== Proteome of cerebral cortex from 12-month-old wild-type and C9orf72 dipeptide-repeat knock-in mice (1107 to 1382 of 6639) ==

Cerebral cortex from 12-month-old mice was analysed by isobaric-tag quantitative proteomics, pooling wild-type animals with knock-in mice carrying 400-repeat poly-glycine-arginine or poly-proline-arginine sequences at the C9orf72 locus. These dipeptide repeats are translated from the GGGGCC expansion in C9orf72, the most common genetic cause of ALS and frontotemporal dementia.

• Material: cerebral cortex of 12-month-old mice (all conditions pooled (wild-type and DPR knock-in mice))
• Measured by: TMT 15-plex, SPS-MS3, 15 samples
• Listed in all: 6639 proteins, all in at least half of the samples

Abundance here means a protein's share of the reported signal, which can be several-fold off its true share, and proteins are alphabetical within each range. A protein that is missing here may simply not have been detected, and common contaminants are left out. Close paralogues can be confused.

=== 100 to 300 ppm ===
Gene,Protein id,Description
Abcb7,Q61102,"Iron-sulfur clusters transporter ABCB7, mitochondrial"
Abce1,P61222,ATP-binding cassette sub-family E member 1
Abi1,Q8CBW3,Abl interactor 1
Ablim2,Q8BL65,Actin-binding LIM protein 2
Acaca,Q5SWU9,Acetyl-CoA carboxylase 1
Acadm,P45952,"Medium-chain specific acyl-CoA dehydrogenase, mitochondrial"
Acap2,Q6ZQK5,"Arf-GAP with coiled-coil, ANK repeat and PH domain-containing protein 2"
Acat2,Q8CAY6,"Acetyl-CoA acetyltransferase, cytosolic"
Acot9/Acot10,Q9R0X4,"Acyl-coenzyme A thioesterase 9, mitochondrial"
Acsl1,P41216,Long-chain-fatty-acid--CoA ligase 1
Acsl3,Q9CZW4,Fatty acid CoA ligase Acsl3
Actr1a,P61164,Alpha-centractin
Acyp2,P56375,Acylphosphatase-2
Adcy9,P51830,Adenylate cyclase type 9
Adgrl1,Q80TR1,Adhesion G protein-coupled receptor L1
Agap3,Q8VHH5,"Arf-GAP with GTPase, ANK repeat and PH domain-containing protein 3"
Agk,Q9ESW4,"Acylglycerol kinase, mitochondrial"
Agrn,A2ASQ1,Agrin
Ak5,Q920P5,Adenylate kinase isoenzyme 5
Akap5,D3YVF0,A-kinase anchor protein 5
Alcam,Q61490,CD166 antigen
Aldh1a1,P24549,Aldehyde dehydrogenase 1A1
Aldh3a2,P47740,Aldehyde dehydrogenase family 3 member A2
Ampd2,Q9DBT5,AMP deaminase 2
Anxa11,P97384,Annexin A11
Anxa2,P07356,Annexin A2
Ap2s1,P62743,AP-2 complex subunit sigma
Apoa1,Q00623,Apolipoprotein A-I
Appl1,Q8K3H0,DCC-interacting protein 13-alpha
Arfgef3,Q3UGY8,Brefeldin A-inhibited guanine nucleotide-exchange protein 3
Arhgap35,Q91YM2,Rho GTPase-activating protein 35
Arhgap44,Q5SSM3,Rho GTPase-activating protein 44
Arl8a,Q8VEH3,ADP-ribosylation factor-like protein 8A
Arl8b,Q9CQW2,ADP-ribosylation factor-like protein 8B
Armc1,Q9D7A8,Armadillo repeat-containing protein 1
Arpc3,Q9JM76,Actin-related protein 2/3 complex subunit 3
Astn1,Q61137,Astrotactin-1
Atp6v1g2,Q9WTT4,V-type proton ATPase subunit G 2
Bcat1,P24288,"Branched-chain-amino-acid aminotransferase, cytosolic"
Braf,P28028,Serine/threonine-protein kinase B-raf
Brsk2,Q69Z98,Serine/threonine-protein kinase BRSK2
Bzw1,Q9CQC6,eIF5-mimic protein 2
C2cd2l,Q80X80,Phospholipid transfer protein C2CD2L
Cacna1b,O55017,Voltage-dependent N-type calcium channel subunit alpha-1B
Cadps2,Q8BYR5,Calcium-dependent secretion activator 2
Camk1d,Q8BW96,Calcium/calmodulin-dependent protein kinase type 1D
Camk4,P08414,Calcium/calmodulin-dependent protein kinase type IV
Camsap2,Q8C1B1,Calmodulin-regulated spectrin-associated protein 2
Cars1,Q9ER72,"Cysteine--tRNA ligase, cytoplasmic"
Cat,P24270,Catalase
Ccdc177,Q3UHB8,Coiled-coil domain-containing protein 177
Cdk5,P49615,Cyclin-dependent kinase 5
Cdv3,Q4VAA2,Protein CDV3
Celf2,Q9Z0H4,CUGBP Elav-like family member 2
Chmp4b,Q9D8B3,Charged multivesicular body protein 4b
Chordc1,Q9D1P4,Cysteine and histidine-rich domain-containing protein 1
Ckap4,Q8BMK4,Cytoskeleton-associated protein 4
Cndp2,Q9D1A2,Cytosolic non-specific dipeptidase
Cnksr2,Q80YA9,Connector enhancer of kinase suppressor of ras 2
Copb1,Q9JIF7,Coatomer subunit beta
Cops3,O88543,COP9 signalosome complex subunit 3
Cops6,O88545,COP9 signalosome complex subunit 6
Cotl1,Q9CQI6,Coactosin-like protein
Cox7c,P17665,"Cytochrome c oxidase subunit 7C, mitochondrial"
Cpe,Q00493,Carboxypeptidase E
Cpne4,Q8BLR2,Copine-4
Ctsb,P10605,Cathepsin B
Cul4b,A2A432,Cullin-4B
Cyp46a1,Q9WVK8,Cholesterol 24-hydroxylase
Dctn3,Q9Z0Y1,Dynactin subunit 3
Dctn4,Q8CBY8,Dynactin subunit 4
Ddost,O54734,Dolichyl-diphosphooligosaccharide--protein glycosyltransferase 48 kDa subunit
Ddx3y,Q62095,ATP-dependent RNA helicase DDX3Y
Dgkh,D3YXJ0,Diacylglycerol kinase eta
Dlgap1,Q9D415,Disks large-associated protein 1
Dnpep,Q9Z2W0,Aspartyl aminopeptidase
Eef1d,P57776,Elongation factor 1-delta
Eif3d,O70194,Eukaryotic translation initiation factor 3 subunit D
Eif4g2,Q62448,Eukaryotic translation initiation factor 4 gamma 2
Elmo2,Q8BHL5,Engulfment and cell motility protein 2
Enpp6,Q8BGN3,Glycerophosphocholine cholinephosphodiesterase ENPP6
Ensa,P60840,Alpha-endosulfine
Erp44,Q9D1Q6,Endoplasmic reticulum resident protein 44
Ewsr1,Q61545,RNA-binding protein EWS
Exoc4,O35382,Exocyst complex component 4
Exoc5,Q3TPX4,Exocyst complex component 5
Exoc8,Q6PGF7,Exocyst complex component 8
Exog,Q8C163,"Nuclease EXOG, mitochondrial"
FAM120A,Q6A0A9,Constitutive coactivator of PPAR-gamma-like protein 1
Farp1,F8VPU2,"FERM, ARHGEF and pleckstrin domain-containing protein 1"
Fau,P62862,Ubiquitin-like FUBI-ribosomal protein eS30 fusion protein
Fermt2,Q8CIB5,Fermitin family homolog 2
Fkbp8,O35465,Peptidyl-prolyl cis-trans isomerase FKBP8
Flnb,Q80X90,Filamin-B
Fyn,P39688,Tyrosine-protein kinase Fyn
G3bp2,P97379,Ras GTPase-activating protein-binding protein 2
Gabbr2,Q80T41,Gamma-aminobutyric acid type B receptor subunit 2
Gak,Q99KY4,Cyclin-G-associated kinase
Gapvd1,Q6PAR5,GTPase-activating protein and VPS9 domain-containing protein 1
Gas7,Q60780,Growth arrest-specific protein 7
Gcn1,E9PVA8,Stalled ribosome sensor GCN1
Gdpd1,Q9CRY7,Lysophospholipase D GDPD1
Glrx3,Q9CQM9,Glutaredoxin-3
Gnb4,P29387,Guanine nucleotide-binding protein subunit beta-4
Gnb5,P62881,Guanine nucleotide-binding protein subunit beta-5
Gng13,Q9JMF3,Guanine nucleotide-binding protein G(I)/G(S)/G(O) subunit gamma-13
Gpx4,O70325,Phospholipid hydroperoxide glutathione peroxidase GPX4
Grhpr,Q91Z53,Glyoxylate reductase/hydroxypyruvate reductase
Grk2,Q99MK8,Beta-adrenergic receptor kinase 1
Gsk3a,Q2NL51,Glycogen synthase kinase-3 alpha
Gspt1,Q8R050,Eukaryotic peptide chain release factor GTP-binding subunit ERF3A
Gsr,P47791,"Glutathione reductase, mitochondrial"
Gss,P51855,Glutathione synthetase
Gsta4,P24472,Glutathione S-transferase A4
Hacd3,Q8K2C9,Very-long-chain (3R)-3-hydroxyacyl-CoA dehydratase 3
Hdgfl3,Q9JMG7,Hepatoma-derived growth factor-related protein 3
Hexb,P20060,Beta-hexosaminidase subunit beta
Hnrnpf,Q9Z2X1,Heterogeneous nuclear ribonucleoprotein F
Hnrnpll,Q921F4,Heterogeneous nuclear ribonucleoprotein L-like
Hook3,Q8BUK6,Protein Hook homolog 3
Hsd17b12,O70503,Very-long-chain 3-oxoacyl-CoA reductase
Ipo7,Q9EPL8,Importin-7
Itgav,P43406,Integrin alpha-V
Itsn2,Q9Z0R6,Intersectin-2
Ivd,Q9JHI5,"Isovaleryl-CoA dehydrogenase, mitochondrial"
Jup,Q02257,Junction plakoglobin
Kars1,Q99MN1,Lysine--tRNA ligase
Kcna2,P63141,Potassium voltage-gated channel subfamily A member 2
Kpna4,O35343,Importin subunit alpha-3
Ktn1,Q61595,Kinectin
Lactb,Q9EP89,"Serine beta-lactamase-like protein LACTB, mitochondrial"
Lin7a,Q8JZS0,Protein lin-7 homolog A
Lingo1,Q9D1T0,Leucine-rich repeat and immunoglobulin-like domain-containing nogo receptor-interacting protein 1
Luzp1,Q8R4U7,Leucine zipper protein 1
Map1s,Q8C052,Microtubule-associated protein 1S
Map7d2,A2AG50,MAP7 domain-containing protein 2
Mark2,Q05512,Serine/threonine-protein kinase MARK2
Mars1,Q68FL6,"Methionine--tRNA ligase, cytoplasmic"
Micos13,Q8R404,MICOS complex subunit MIC13
Mmut,P16332,"Methylmalonyl-CoA mutase, mitochondrial"
Mpst,Q99J99,3-mercaptopyruvate sulfurtransferase
Mras,O08989,Ras-related protein M-Ras
Mtch1,Q791T5,Mitochondrial carrier homolog 1
Mtch2,Q791V5,Mitochondrial carrier homolog 2
Mtcl3,Q6NZL0,Microtubule cross-linking factor 3
Mtdh,Q80WJ7,Protein LYRIC
Myh14,Q6URW6,Myosin-14
Myo1b,P46735,Unconventional myosin-Ib
Nampt,Q99KQ4,Nicotinamide phosphoribosyltransferase
Nceh1,Q8BLF1,Neutral cholesterol ester hydrolase 1
Ndufb6,Q3UIU2,NADH dehydrogenase [ubiquinone] 1 beta subcomplex subunit 6
Ndufs4,Q9CXZ1,"NADH dehydrogenase [ubiquinone] iron-sulfur protein 4, mitochondrial"
Nedd4l,Q8CFI0,E3 ubiquitin-protein ligase NEDD4-like
Nipsnap1,O55125,Protein NipSnap homolog 1
Nipsnap2,O55126,Protein NipSnap homolog 2
Nmt1,O70310,Glycylpeptide N-tetradecanoyltransferase 1
Nomo1,Q6GQT9,BOS complex subunit NOMO1
Nt5dc3,Q3UHB1,5'-nucleotidase domain-containing protein 3
Oat,P29758,"Ornithine aminotransferase, mitochondrial"
Ociad1,Q9CRD0,OCIA domain-containing protein 1
Ociad2,Q9D8W7,OCIA domain-containing protein 2
Omg,Q63912,Oligodendrocyte-myelin glycoprotein
Pa2g4,P50580,Proliferation-associated protein 2G4
Pcp4,P63054,Calmodulin regulator protein PCP4
Pcyox1,Q9CQF9,Prenylcysteine oxidase 1
Pde1a,Q61481,"Dual specificity calcium/calmodulin-dependent 3',5'-cyclic nucleotide phosphodiesterase 1A"
Pde1b,Q01065,"Dual specificity calcium/calmodulin-dependent 3',5'-cyclic nucleotide phosphodiesterase 1B"
Pde4d,Q01063,"3',5'-cyclic-AMP phosphodiesterase 4D"
Pdk2,Q9JK42,"[Pyruvate dehydrogenase (acetyl-transferring)] kinase isozyme 2, mitochondrial"
Pfas,Q5SUR0,Phosphoribosylformylglycinamidine synthase
Pgm3,Q9CYR6,Phosphoacetylglucosamine mutase
Phactr1,Q2M3X8,Phosphatase and actin regulator 1
Pitpnm1,O35954,Membrane-associated phosphatidylinositol transfer protein 1
Pitrm1,Q8K411,"Presequence protease, mitochondrial"
Plaa,P27612,Phospholipase A-2-activating protein
Pmpca,Q9DC61,Mitochondrial-processing peptidase subunit alpha
Ppa1,Q9D819,Inorganic pyrophosphatase
Ppm1a,P49443,Protein phosphatase 1A
Ppm1e,Q80TL0,Protein phosphatase 1E
Ppp1r12a,Q9DBR7,Protein phosphatase 1 regulatory subunit 12A
Ppp1r21,Q3TDD9,Protein phosphatase 1 regulatory subunit 21
Ppp2r5e,Q61151,Serine/threonine-protein phosphatase 2A 56 kDa regulatory subunit epsilon isoform
Prkca,P20444,Protein kinase C alpha type
Prkcd,P28867,Protein kinase C delta type
Prnp,P04925,Major prion protein
Prpf19,Q99KP6,Pre-mRNA-processing factor 19
Prps1,Q9D7G0,Ribose-phosphate pyrophosphokinase 1
Prpsap2,Q8R574,Phosphoribosyl pyrophosphate synthase-associated protein 2
Psmb3,Q9R1P1,Proteasome subunit beta type-3
Psmb4,P99026,Proteasome subunit beta type-4
Psmd5,Q8BJY1,26S proteasome non-ATPase regulatory subunit 5
Psmd6,Q99JI4,26S proteasome non-ATPase regulatory subunit 6
Ptges2,Q8BWM0,Prostaglandin E synthase 2
Ptk2,P34152,Focal adhesion kinase 1
Ptn,P63089,Pleiotrophin
Ptpn23,Q6PB44,Tyrosine-protein phosphatase non-receptor type 23
Purb,O35295,Transcriptional regulator protein Pur-beta
Rab3gap1,Q80UJ7,Rab3 GTPase-activating protein catalytic subunit
Rabgap1,A2AWA9,Rab GTPase-activating protein 1
Rala,P63321,Ras-related protein Ral-A
Ranbp1,P34022,Ran-specific GTPase-activating protein
Rap2b,P61226,Ras-related protein Rap-2b
Rcn2,Q8BP92,Reticulocalbin-2
Rnh1,Q91VI7,Ribonuclease inhibitor
Rnmt,Q9D0L8,mRNA cap guanine-N(7) methyltransferase
Rpl10/Rpl10l,Q6ZWV3,Large ribosomal subunit protein uL16
Rpl17,Q9CPR4,Large ribosomal subunit protein uL22
Rpl19,P84099,Large ribosomal subunit protein eL19
Rpl27,P61358,Large ribosomal subunit protein eL27
Rpl29,P47915,Large ribosomal subunit protein eL29
Rpl6,P47911,Large ribosomal subunit protein eL6
Rpl8,P62918,Large ribosomal subunit protein uL2
RTRAF,Q9CQE8,"RNA transcription, translation and transport factor protein"
S100b,P50114,Protein S100-B
Sacm1l,Q9EP69,Phosphatidylinositol-3-phosphatase SAC1
Safb,D3YXK2,Scaffold attachment factor B1
Scp2,P32020,Sterol carrier protein 2
Sec22b,O08547,Vesicle-trafficking protein SEC22b
Serpinb6,Q60854,Serpin B6
Sf3b1,Q99NB9,Splicing factor 3B subunit 1
Sfxn1,Q99JR1,Sideroflexin-1
Slc25a18,Q9DB41,Mitochondrial glutamate carrier 2
Slc25a23,Q6GQS1,Mitochondrial adenyl nucleotide antiporter SLC25A23
Slc27a4,Q91VE0,Long-chain fatty acid transport protein 4
Slc32a1,O35633,Vesicular inhibitory amino acid transporter
Slc44a1,Q6X893,Choline transporter-like protein 1
Slc6a1,P31648,Sodium- and chloride-dependent GABA transporter 1
Slc6a11,P31650,Sodium- and chloride-dependent GABA transporter 3
Snx1,Q9WV80,Sorting nexin-1
Snx27,Q3UHD6,Sorting nexin-27
Snx5,Q9D8U8,Sorting nexin-5
Snx6,Q6P8X1,Sorting nexin-6
Sorbs1,Q62417,Sorbin and SH3 domain-containing protein 1
Sord,Q64442,Sorbitol dehydrogenase
Src,P05480,Proto-oncogene tyrosine-protein kinase Src
Srsf2,Q62093,Serine/arginine-rich splicing factor 2
Stoml2,Q99JB2,"Stomatin-like protein 2, mitochondrial"
Strn,O55106,Striatin
Stx7,O70439,Syntaxin-7
Suclg2,Q9Z2I8,"Succinate--CoA ligase [GDP-forming] subunit beta, mitochondrial"
Sugt1,Q9CX34,Protein SGT1 homolog
Syn3,Q8JZP2,Synapsin-3
Syt12,Q920N7,Synaptotagmin-12
Tardbp,Q921F2,TAR DNA-binding protein 43
Tbc1d10b,Q8BHL3,TBC1 domain family member 10B
Tbc1d24,Q3UUG6,TBC1 domain family member 24
Tecpr1,Q80VP0,Tectonin beta-propeller repeat-containing protein 1
Tfrc,Q62351,Transferrin receptor protein 1
Timm13,P62075,Mitochondrial import inner membrane translocase subunit Tim13
Timm44,O35857,Mitochondrial import inner membrane translocase subunit TIM44
Tmed10,Q9D1D4,Transmembrane emp24 domain-containing protein 10
Tmem65,Q4VAE3,Transmembrane protein 65
Tollip,Q9QZ06,Toll-interacting protein
Top2b,Q64511,DNA topoisomerase 2-beta
Trap1,Q9CQN1,"Heat shock protein 75 kDa, mitochondrial"
Trim3,Q9R1R2,Tripartite motif-containing protein 3
Tsn,Q62348,Translin
Tuba8,Q9JJZ2,Tubulin alpha-8 chain
Uba2,Q9Z1F9,SUMO-activating enzyme subunit 2
Uba3,Q8C878,NEDD8-activating enzyme E1 catalytic subunit
Ubap2l,Q80X50,Ubiquitin-associated protein 2-like
Ube2l3,P68037,Ubiquitin-conjugating enzyme E2 L3
Ube2m,P61082,NEDD8-conjugating enzyme Ubc12
Ube3a,O08759,Ubiquitin-protein ligase E3A
Upf1,Q9EPU0,Regulator of nonsense transcripts 1
Uqcrfs1,Q9CR68,"Cytochrome b-c1 complex subunit Rieske, mitochondrial"
Usp7,Q6A4J8,Ubiquitin carboxyl-terminal hydrolase 7
Vapb,Q9QY76,Vesicle-associated membrane protein-associated protein B
Vat1l,Q80TB8,Synaptic vesicle membrane protein VAT-1 homolog-like
Vps13a,Q5H8C4,Intermembrane lipid transfer protein VPS13A
Vps26a,P40336,Vacuolar protein sorting-associated protein 26A
Vps29,Q9QZ88,Vacuolar protein sorting-associated protein 29
Vps51,Q3UVL4,Vacuolar protein sorting-associated protein 51 homolog
Vps52,Q8C754,Vacuolar protein sorting-associated protein 52 homolog
Wdfy3,Q6VNB8,WD repeat and FYVE domain-containing protein 3
Wnk2,Q3UH66,Serine/threonine-protein kinase WNK2